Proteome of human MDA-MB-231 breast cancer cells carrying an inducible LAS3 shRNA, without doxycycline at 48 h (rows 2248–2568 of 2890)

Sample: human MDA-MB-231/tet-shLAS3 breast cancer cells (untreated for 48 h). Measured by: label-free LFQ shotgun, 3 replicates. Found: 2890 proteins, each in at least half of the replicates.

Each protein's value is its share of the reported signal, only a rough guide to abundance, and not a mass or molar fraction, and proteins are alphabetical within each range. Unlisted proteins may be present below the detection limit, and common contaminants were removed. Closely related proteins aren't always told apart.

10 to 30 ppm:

| gene | protein id | description |
| --- | --- | --- |
| AAR2 | Q9Y312 | Protein AAR2 homolog |
| ACAA1 | P09110 | 3-ketoacyl-CoA thiolase, peroxisomal |
| ACSL1 | P33121 | Long-chain-fatty-acid--CoA ligase 1 |
| ACTR1B | P42025 | Beta-centractin |
| ADIRF | Q15847 | Adipogenesis regulatory factor |
| ADPRS | Q9NX46 | ADP-ribosylhydrolase ARH3 |
| AFAP1L2 | Q8N4X5 | Actin filament-associated protein 1-like 2 |
| AJUBA | Q96IF1 | LIM domain-containing protein ajuba |
| AKAP11 | Q9UKA4 | A-kinase anchor protein 11 |
| AKAP8 | O43823 | A-kinase anchor protein 8 |
| ALDH6A1 | Q02252 | Methylmalonate-semialdehyde/malonate-semialdehyde dehydrogenase [acylating], mitochondrial |
| ALG1 | Q9BT22 | Chitobiosyldiphosphodolichol beta-mannosyltransferase |
| ARHGAP18 | Q8N392 | Rho GTPase-activating protein 18 |
| ARHGAP5 | Q13017 | Rho GTPase-activating protein 5 |
| ARHGEF6 | Q15052 | Rho guanine nucleotide exchange factor 6 |
| ARL2 | P36404 | ADP-ribosylation factor-like protein 2 |
| ARMT1 | Q9H993 | Damage-control phosphatase ARMT1 |
| ATAD2 | Q6PL18 | ATPase family AAA domain-containing protein 2 |
| ATP2B4 | P23634 | Plasma membrane calcium-transporting ATPase 4 |
| ATP2C1 | P98194 | Calcium-transporting ATPase type 2C member 1 |
| ATP5IF1 | Q9UII2 | ATPase inhibitor, mitochondrial |
| ATRX | P46100 | Transcriptional regulator ATRX |
| ATXN2 | Q99700 | Ataxin-2 |
| AXL | P30530 | Tyrosine-protein kinase receptor UFO |
| BCAR1 | P56945 | Breast cancer anti-estrogen resistance protein 1 |
| BMS1 | Q14692 | Ribosome biogenesis protein BMS1 homolog |
| BOD1L1 | Q8NFC6 | Biorientation of chromosomes in cell division protein 1-like 1 |
| BTAF1 | O14981 | TATA-binding protein-associated factor 172 |
| BUD31 | P41223 | Protein BUD31 homolog |
| C10orf67 | Q8IYJ2 | Uncharacterized protein C10orf67, mitochondrial |
| C11orf68 | Q9H3H3 | UPF0696 protein C11orf68 |
| C11orf98 | E9PRG8 | Uncharacterized protein C11orf98 |
| C12orf57 | Q99622 | Protein C10 |
| CACTIN | Q8WUQ7 | Splicing factor Cactin |
| CACUL1 | Q86Y37 | CDK2-associated and cullin domain-containing protein 1 |
| CAMK1D | Q8IU85 | Calcium/calmodulin-dependent protein kinase type 1D |
| CASP7 | P55210 | Caspase-7 |
| CCDC93 | Q567U6 | Coiled-coil domain-containing protein 93 |
| CDK13 | Q14004 | Cyclin-dependent kinase 13 |
| CEP97 | Q8IW35 | Centrosomal protein of 97 kDa |
| CHMP5 | Q9NZZ3 | Charged multivesicular body protein 5 |
| CHMP6 | Q96FZ7 | Charged multivesicular body protein 6 |
| CIAPIN1 | Q6FI81 | Anamorsin |
| CLPP | Q16740 | ATP-dependent Clp protease proteolytic subunit, mitochondrial |
| CLPTM1L | Q96KA5 | Lipid scramblase CLPTM1L |
| CMAS | Q8NFW8 | N-acylneuraminate cytidylyltransferase |
| CMSS1 | Q9BQ75 | Protein CMSS1 |
| COMT | P21964 | Catechol O-methyltransferase |
| CPSF1 | Q10570 | Cleavage and polyadenylation specificity factor subunit 1 |
| CRYZ | Q08257 | Quinone oxidoreductase |
| CSRP2 | Q16527 | Cysteine and glycine-rich protein 2 |
| CTH | P32929 | Cystathionine gamma-lyase |
| CTNNB1 | P35222 | Catenin beta-1 |
| CTTNBP2NL | Q9P2B4 | CTTNBP2 N-terminal-like protein |
| CUL5 | Q93034 | Cullin-5 |
| DAG1 | Q14118 | Dystroglycan 1 |
| DAGLB | Q8NCG7 | Diacylglycerol lipase-beta |
| DAP3 | P51398 | Small ribosomal subunit protein mS29 |
| DBR1 | Q9UK59 | Lariat debranching enzyme |
| DCAF8 | Q5TAQ9 | DDB1- and CUL4-associated factor 8 |
| DDX20 | Q9UHI6 | Probable ATP-dependent RNA helicase DDX20 |
| DDX54 | Q8TDD1 | ATP-dependent RNA helicase DDX54 |
| DERL1 | Q9BUN8 | Derlin-1 |
| DHPS | P49366 | Deoxyhypusine synthase |
| DHRS7B | Q6IAN0 | Dehydrogenase/reductase SDR family member 7B |
| DHX8 | Q14562 | ATP-dependent RNA helicase DHX8 |
| DLGAP4 | Q9Y2H0 | Disks large-associated protein 4 |
| DNAJB12 | Q9NXW2 | DnaJ homolog subfamily B member 12 |
| DNAJC11 | Q9NVH1 | DnaJ homolog subfamily C member 11 |
| DNAJC3 | Q13217 | DnaJ homolog subfamily C member 3 |
| DOCK5 | Q9H7D0 | Dedicator of cytokinesis protein 5 |
| DOCK9 | Q9BZ29 | Dedicator of cytokinesis protein 9 |
| DPH5 | Q9H2P9 | Diphthine methyl ester synthase |
| DRAP1 | Q14919 | Dr1-associated corepressor |
| DSP | P15924 | Desmoplakin |
| DYNLL2 | Q96FJ2 | Dynein light chain 2, cytoplasmic |
| EFL1 | Q7Z2Z2 | Elongation factor-like GTPase 1 |
| EGLN1 | Q9GZT9 | Egl nine homolog 1 |
| EHBP1L1 | Q8N3D4 | EH domain-binding protein 1-like protein 1 |
| EIPR1 | Q53HC9 | EARP and GARP complex-interacting protein 1 |
| ELMO2 | Q96JJ3 | Engulfment and cell motility protein 2 |
| ELOVL1 | Q9BW60 | Very long chain fatty acid elongase 1 |
| ELP2 | Q6IA86 | Elongator complex protein 2 |
| EMC7 | Q9NPA0 | Endoplasmic reticulum membrane protein complex subunit 7 |
| EMG1 | Q92979 | Ribosomal RNA small subunit methyltransferase NEP1 |
| EPS8 | Q12929 | Epidermal growth factor receptor kinase substrate 8 |
| EXOC2 | Q96KP1 | Exocyst complex component 2 |
| EXOC7 | Q9UPT5 | Exocyst complex component 7 |
| EXOSC1 | Q9Y3B2 | Exosome complex component CSL4 |
| EXOSC6 | Q5RKV6 | Exosome complex component MTR3 |
| EZH2 | Q15910 | Histone-lysine N-methyltransferase EZH2 |
| FAF1 | Q9UNN5 | FAS-associated factor 1 |
| FAHD1 | Q6P587 | Oxaloacetate tautomerase FAHD1, mitochondrial |
| FAT1 | Q14517 | Protocadherin Fat 1 |
| FKBP8 | Q14318 | Peptidyl-prolyl cis-trans isomerase FKBP8 |
| GALK1 | P51570 | Galactokinase |
| GALNT7 | Q86SF2 | N-acetylgalactosaminyltransferase 7 |
| GATAD2A | Q86YP4 | Transcriptional repressor p66-alpha |
| GET4 | Q7L5D6 | Golgi to ER traffic protein 4 homolog |
| GIGYF1 | O75420 | GRB10-interacting GYF protein 1 |
| GLTP | Q9NZD2 | Glycolipid transfer protein |
| GLYR1 | Q49A26 | Cytokine-like nuclear factor N-PAC |
| GNL2 | Q13823 | Nucleolar GTP-binding protein 2 |
| GOLPH3 | Q9H4A6 | Golgi phosphoprotein 3 |
| GON7 | Q9BXV9 | EKC/KEOPS complex subunit GON7 |
| GRIPAP1 | Q4V328 | GRIP1-associated protein 1 |
| GTF3C4 | Q9UKN8 | General transcription factor 3C polypeptide 4 |
| HDGFL2 | Q7Z4V5 | Hepatoma-derived growth factor-related protein 2 |
| HIBCH | Q6NVY1 | 3-hydroxyisobutyryl-CoA hydrolase, mitochondrial |
| HSBP1 | O75506 | Heat shock factor-binding protein 1 |
| HSPA13 | P48723 | Heat shock 70 kDa protein 13 |
| IK | Q13123 | Protein Red |
| INTS3 | Q68E01 | Integrator complex subunit 3 |
| IRGQ | Q8WZA9 | Immunity-related GTPase family Q protein |
| KCMF1 | Q9P0J7 | E3 ubiquitin-protein ligase KCMF1 |
| KNTC1 | P50748 | Kinetochore-associated protein 1 |
| LAMB3 | Q13751 | Laminin subunit beta-3 |
| LEMD2 | Q8NC56 | LEM domain-containing protein 2 |
| LIMS1 | P48059 | LIM and senescent cell antigen-like-containing domain protein 1 |
| LMF2 | Q9BU23 | Lipase maturation factor 2 |
| LNPK | Q9C0E8 | Endoplasmic reticulum junction formation protein lunapark |
| LSM7 | Q9UK45 | U6 snRNA-associated Sm-like protein LSm7 |
| LYPLA1 | O75608 | Acyl-protein thioesterase 1 |
| LZIC | Q8WZA0 | Protein LZIC |
| MAD1L1 | Q9Y6D9 | Mitotic spindle assembly checkpoint protein MAD1 |
| MAN2A1 | Q16706 | Alpha-mannosidase 2 |
| MAOA | P21397 | Amine oxidase [flavin-containing] A |
| MAP7D1 | Q3KQU3 | MAP7 domain-containing protein 1 |
| MAPRE2 | Q15555 | Microtubule-associated protein RP/EB family member 2 |
| MCU | Q8NE86 | Calcium uniporter protein, mitochondrial |
| MECP2 | P51608 | Methyl-CpG-binding protein 2 |
| MED24 | O75448 | Mediator of RNA polymerase II transcription subunit 24 |
| MLPH | Q9BV36 | Melanophilin |
| MOB1A/MOB1B | Q9H8S9 | MOB kinase activator 1A |
| MOCS2 | O96007 | Molybdopterin synthase catalytic subunit |
| MOV10 | Q9HCE1 | Helicase MOV-10 |
| MPDU1 | O75352 | Mannose-P-dolichol utilization defect 1 protein |
| MPHOSPH10 | O00566 | U3 small nucleolar ribonucleoprotein protein MPP10 |
| MPST | P25325 | 3-mercaptopyruvate sulfurtransferase |
| MRPL10 | Q7Z7H8 | Large ribosomal subunit protein uL10m |
| MRPL11 | Q9Y3B7 | Large ribosomal subunit protein uL11m |
| MRPL24 | Q96A35 | Large ribosomal subunit protein uL24m |
| MRPL27 | Q9P0M9 | Large ribosomal subunit protein bL27m |
| MRPL3 | P09001 | Large ribosomal subunit protein uL3m |
| MRPL45 | Q9BRJ2 | Large ribosomal subunit protein mL45 |
| MRPL49 | Q13405 | Large ribosomal subunit protein mL49 |
| MRPS26 | Q9BYN8 | Small ribosomal subunit protein mS26 |
| MRPS27 | Q92552 | Small ribosomal subunit protein mS27 |
| MRPS35 | P82673 | Small ribosomal subunit protein mS35 |
| MRPS9 | P82933 | Small ribosomal subunit protein uS9m |
| MSRA | Q9UJ68 | Mitochondrial peptide methionine sulfoxide reductase |
| MTCH1 | Q9NZJ7 | Mitochondrial carrier homolog 1 |
| MTHFD2 | P13995 | Bifunctional methylenetetrahydrofolate dehydrogenase/cyclohydrolase, mitochondrial |
| MTPAP | Q9NVV4 | Poly(A) RNA polymerase, mitochondrial |
| MTX1 | Q13505 | Metaxin-1 |
| MTX2 | O75431 | Metaxin-2 |
| MYCBP2 | O75592 | E3 ubiquitin-protein ligase MYCBP2 |
| MYO9B | Q13459 | Unconventional myosin-IXb |
| NCAPD3 | P42695 | Condensin-2 complex subunit D3 |
| NCDN | Q9UBB6 | Neurochondrin |
| NDUFB5 | O43674 | NADH dehydrogenase [ubiquinone] 1 beta subcomplex subunit 5, mitochondrial |
| NDUFS3 | O75489 | NADH dehydrogenase [ubiquinone] iron-sulfur protein 3, mitochondrial |
| NDUFS5 | O43920 | NADH dehydrogenase [ubiquinone] iron-sulfur protein 5 |
| NEK7 | Q8TDX7 | Serine/threonine-protein kinase Nek7 |
| NELFA | Q9H3P2 | Negative elongation factor A |
| NELFB | Q8WX92 | Negative elongation factor B |
| NEMF | O60524 | Ribosome quality control complex subunit NEMF |
| NFKB1 | P19838 | Nuclear factor NF-kappa-B p105 subunit |
| NIFK | Q9BYG3 | MKI67 FHA domain-interacting nucleolar phosphoprotein |
| NIT1 | Q86X76 | Deaminated glutathione amidase |
| NKRF | O15226 | NF-kappa-B-repressing factor |
| NLN | Q9BYT8 | Neurolysin, mitochondrial |
| NOL7 | Q9UMY1 | U3 small nucleolar RNA-associated protein NOL7 |
| NOP14 | P78316 | Nucleolar protein 14 |
| NSD2 | O96028 | Histone-lysine N-methyltransferase NSD2 |
| NTMT1 | Q9BV86 | N-terminal Xaa-Pro-Lys N-methyltransferase 1 |
| NUBP1 | P53384 | Cytosolic Fe-S cluster assembly factor NUBP1 |
| NUBP2 | Q9Y5Y2 | Cytosolic Fe-S cluster assembly factor NUBP2 |
| NUDCD3 | Q8IVD9 | NudC domain-containing protein 3 |
| NUDT19 | A8MXV4 | Acyl-coenzyme A diphosphatase NUDT19 |
| NUP37 | Q8NFH4 | Nucleoporin Nup37 |
| NUP58 | Q9BVL2 | Nucleoporin p58/p45 |
| NUSAP1 | Q9BXS6 | Nucleolar and spindle-associated protein 1 |
| OCIAD2 | Q56VL3 | OCIA domain-containing protein 2 |
| OCRL | Q01968 | Inositol polyphosphate 5-phosphatase OCRL |
| OPTN | Q96CV9 | Optineurin |
| OSBPL11 | Q9BXB4 | Oxysterol-binding protein-related protein 11 |
| OSTF1 | Q92882 | Osteoclast-stimulating factor 1 |
| OTUD4 | Q01804 | OTU domain-containing protein 4 |
| OVCA2 | Q8WZ82 | Esterase OVCA2 |
| PAPOLA | P51003 | Poly(A) polymerase alpha |
| PCIF1 | Q9H4Z3 | mRNA (2'-O-methyladenosine-N(6)-)-methyltransferase |
| PCK2 | Q16822 | Phosphoenolpyruvate carboxykinase [GTP], mitochondrial |
| PCLAF | Q15004 | PCNA-associated factor |
| PDHX | O00330 | Pyruvate dehydrogenase protein X component, mitochondrial |
| PEX19 | P40855 | Peroxisomal biogenesis factor 19 |
| PHYHD1 | Q5SRE7 | Phytanoyl-CoA dioxygenase domain-containing protein 1 |
| PIP4K2C | Q8TBX8 | Phosphatidylinositol 5-phosphate 4-kinase type-2 gamma |
| PIR | O00625 | Pirin |
| PLAU | P00749 | Urokinase-type plasminogen activator |
| PLCB3 | Q01970 | 1-phosphatidylinositol 4,5-bisphosphate phosphodiesterase beta-3 |
| PLIN2 | Q99541 | Perilipin-2 |
| PLXNB2 | O15031 | Plexin-B2 |
| PNO1 | Q9NRX1 | RNA-binding protein PNO1 |
| POLD3 | Q15054 | DNA polymerase delta subunit 3 |
| POLR1E | Q9GZS1 | DNA-directed RNA polymerase I subunit RPA49 |
| POLR1G | O15446 | DNA-directed RNA polymerase I subunit RPA34 |
| POLR2E | P19388 | DNA-directed RNA polymerases I, II, and III subunit RPABC1 |
| POLR2G | P62487 | DNA-directed RNA polymerase II subunit RPB7 |
| POLR2I | P36954 | DNA-directed RNA polymerase II subunit RPB9 |
| POM121C/POM121B | A8CG34 | Nuclear envelope pore membrane protein POM 121C |
| PPAT | Q06203 | Amidophosphoribosyltransferase |
| PPIE | Q9UNP9 | Peptidyl-prolyl cis-trans isomerase E |
| PPIL4 | Q8WUA2 | Peptidyl-prolyl cis-trans isomerase-like 4 |
| PPP1R10 | Q96QC0 | Serine/threonine-protein phosphatase 1 regulatory subunit 10 |
| PPP1R13L | Q8WUF5 | RelA-associated inhibitor |
| PRAF2 | O60831 | PRA1 family protein 2 |
| PRC1 | O43663 | Protein regulator of cytokinesis 1 |
| PREPL | Q4J6C6 | Prolyl endopeptidase-like |
| PRIM1 | P49642 | DNA primase small subunit |
| PRKAA1 | Q13131 | 5'-AMP-activated protein kinase catalytic subunit alpha-1 |
| PRKCI | P41743 | Protein kinase C iota type |
| PRMT3 | O60678 | Protein arginine N-methyltransferase 3 |
| PSMG2 | Q969U7 | Proteasome assembly chaperone 2 |
| PTCD3 | Q96EY7 | Small ribosomal subunit protein mS39 |
| PTK2 | Q05397 | Focal adhesion kinase 1 |
| PTRHD1 | Q6GMV3 | Putative peptidyl-tRNA hydrolase PTRHD1 |
| PUS7 | Q96PZ0 | Pseudouridylate synthase 7 homolog |
| PWP1 | Q13610 | Periodic tryptophan protein 1 homolog |
| RAB11FIP5 | Q9BXF6 | Rab11 family-interacting protein 5 |
| RABGGTB | P53611 | Geranylgeranyl transferase type-2 subunit beta |
| RAD50 | Q92878 | DNA repair protein RAD50 |
| RAI14 | Q9P0K7 | Ankycorbin |
| RBMS2 | Q15434 | RNA-binding motif, single-stranded-interacting protein 2 |
| RELA | Q04206 | Transcription factor p65 |
| RFC1 | P35251 | Replication factor C subunit 1 |
| RIF1 | Q5UIP0 | Telomere-associated protein RIF1 |
| RIMOC1 | A6NDU8 | RAB7A-interacting MON1-CCZ1 complex subunit 1 |
| RIN1 | Q13671 | Ras and Rab interactor 1 |
| RNF213 | Q63HN8 | E3 ubiquitin-protein ligase RNF213 |
| RPAIN | Q86UA6 | RPA-interacting protein |
| RPAP3 | Q9H6T3 | RNA polymerase II-associated protein 3 |
| RPP40 | O75818 | Ribonuclease P protein subunit p40 |
| RRAGC/RRAGD | Q9HB90 | Ras-related GTP-binding protein C |
| RRAS2 | P62070 | Ras-related protein R-Ras2 |
| RRP8 | O43159 | Ribosomal RNA-processing protein 8 |
| RTCA | O00442 | RNA 3'-terminal phosphate cyclase |
| RTF1 | Q92541 | RNA polymerase-associated protein RTF1 homolog |
| S100A3 | P33764 | Protein S100-A3 |
| SCAF4 | O95104 | SR-related and CTD-associated factor 4 |
| SCO1 | O75880 | Protein SCO1 homolog, mitochondrial |
| SCYL1 | Q96KG9 | N-terminal kinase-like protein |
| SDSL | Q96GA7 | Serine dehydratase-like |
| SEC16A | O15027 | Protein transport protein Sec16A |
| SEC61G | P60059 | Protein transport protein Sec61 subunit gamma |
| SELENOF | O60613 | Selenoprotein F |
| SHMT1 | P34896 | Serine hydroxymethyltransferase, cytosolic |
| SKIC8 | Q9GZS3 | Superkiller complex protein 8 |
| SLC25A1 | P53007 | Tricarboxylate transport protein, mitochondrial |
| SLC25A4 | P12235 | ADP/ATP translocase 1 |
| SLC4A1AP | Q9BWU0 | Kanadaptin |
| SLC5A3 | P53794 | Sodium/myo-inositol cotransporter |
| SMARCB1 | Q12824 | SWI/SNF-related matrix-associated actin-dependent regulator of chromatin subfamily B member 1 |
| SMARCC1 | Q92922 | SWI/SNF complex subunit SMARCC1 |
| SMARCE1 | Q969G3 | SWI/SNF-related matrix-associated actin-dependent regulator of chromatin subfamily E member 1 |
| SMG8 | Q8ND04 | Nonsense-mediated mRNA decay factor SMG8 |
| SNX27 | Q96L92 | Sorting nexin-27 |
| SP100 | P23497 | Nuclear autoantigen Sp-100 |
| SPAG5 | Q96R06 | Sperm-associated antigen 5 |
| SPART | Q8N0X7 | Spartin |
| SPC25 | Q9HBM1 | Kinetochore protein Spc25 |
| SPEN | Q96T58 | Msx2-interacting protein |
| SSR1 | P43307 | Translocon-associated protein subunit alpha |
| STK38 | Q15208 | Serine/threonine-protein kinase 38 |
| STRN4 | Q9NRL3 | Striatin-4 |
| STX7 | O15400 | Syntaxin-7 |
| SUN2 | Q9UH99 | SUN domain-containing protein 2 |
| TBC1D9B | Q66K14 | TBC1 domain family member 9B |
| TERF2IP | Q9NYB0 | Telomeric repeat-binding factor 2-interacting protein 1 |
| TGFB1I1 | O43294 | Transforming growth factor beta-1-induced transcript 1 protein |
| THOC3 | Q96J01 | THO complex subunit 3 |
| THOC5 | Q13769 | THO complex subunit 5 |
| THYN1 | Q9P016 | Thymocyte nuclear protein 1 |
| TIMM10 | P62072 | Mitochondrial import inner membrane translocase subunit Tim10 |
| TIMM8B | Q9Y5J9 | Mitochondrial import inner membrane translocase subunit Tim8 B |
| TIMP1 | P01033 | Metalloproteinase inhibitor 1 |
| TIMP3 | P35625 | Metalloproteinase inhibitor 3 |
| TMED4 | Q7Z7H5 | Transmembrane emp24 domain-containing protein 4 |
| TMEM205 | Q6UW68 | Transmembrane protein 205 |
| TMX3 | Q96JJ7 | Protein disulfide-isomerase TMX3 |
| TOE1 | Q96GM8 | Target of EGR1 protein 1 |
| TOR1AIP2 | Q8NFQ8 | Torsin-1A-interacting protein 2 |
| TP53 | P04637 | Cellular tumor antigen p53 |
| TP53RK | Q96S44 | EKC/KEOPS complex subunit TP53RK |
| TRAPPC4 | Q9Y296 | Trafficking protein particle complex subunit 4 |
| TRIM56 | Q9BRZ2 | E3 ubiquitin-protein ligase TRIM56 |
| TSEN34 | Q9BSV6 | tRNA-splicing endonuclease subunit Sen34 |
| TST | Q16762 | Thiosulfate sulfurtransferase |
| UBAP2 | Q5T6F2 | Ubiquitin-associated protein 2 |
| UBASH3B | Q8TF42 | Ubiquitin-associated and SH3 domain-containing protein B |
| UBE2H | P62256 | Ubiquitin-conjugating enzyme E2 H |
| UBE2T | Q9NPD8 | Ubiquitin-conjugating enzyme E2 T |
| UBXN7 | O94888 | UBX domain-containing protein 7 |
| UCK2 | Q9BZX2 | Uridine-cytidine kinase 2 |
| UPF2 | Q9HAU5 | Regulator of nonsense transcripts 2 |
| USP24 | Q9UPU5 | Ubiquitin carboxyl-terminal hydrolase 24 |
| UTP14A | Q9BVJ6 | U3 small nucleolar RNA-associated protein 14 homolog A |
| UTP20 | O75691 | Small subunit processome component 20 homolog |
| UTP4 | Q969X6 | U3 small nucleolar RNA-associated protein 4 homolog |
| VIRMA | Q69YN4 | Protein virilizer homolog |
| VPS45 | Q9NRW7 | Vacuolar protein sorting-associated protein 45 |
| VPS4B | O75351 | Vacuolar protein sorting-associated protein 4B |
| WASHC4 | Q2M389 | WASH complex subunit 4 |
| WDR11 | Q9BZH6 | WD repeat-containing protein 11 |
| WDR26 | Q9H7D7 | WD repeat-containing protein 26 |
| WDR3 | Q9UNX4 | WD repeat-containing protein 3 |
| YARS2 | Q9Y2Z4 | Tyrosine--tRNA ligase, mitochondrial |
| YKT6 | O15498 | Synaptobrevin homolog YKT6 |
| YTHDF1 | Q9BYJ9 | YTH domain-containing family protein 1 |
| ZC3H11A | O75152 | Zinc finger CCCH domain-containing protein 11A |
| ZFPL1 | O95159 | Zinc finger protein-like 1 |